== Cnmd – Leukocyte cell-derived chemotaxin 1 in Mus musculus ==

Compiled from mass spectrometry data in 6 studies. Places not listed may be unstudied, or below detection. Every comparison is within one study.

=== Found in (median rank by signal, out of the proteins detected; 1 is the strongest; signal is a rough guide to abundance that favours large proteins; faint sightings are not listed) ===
- cochlea: no. 82 of 1300 (1 study)
- forepaw: no. 1700 of 3500 (1 study)
- glomerulus: no. 3500 of 6300 (1 study)
- forearm bone: no. 3500 of 6400 (1 study)
- ovary: no. 4000 of 7900 (1 study)

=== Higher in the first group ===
- primary CD4+ T cells from mice transduced with an empty vector; CD3/CD28 activation for 24 h vs non-stimulated, empty vector: 1.9-fold (n=4)
- primary CD4+ T cells from mice transduced with an empty vector; CD3/CD28 activation for 48 h vs non-stimulated, empty vector: 3.1-fold (n=4)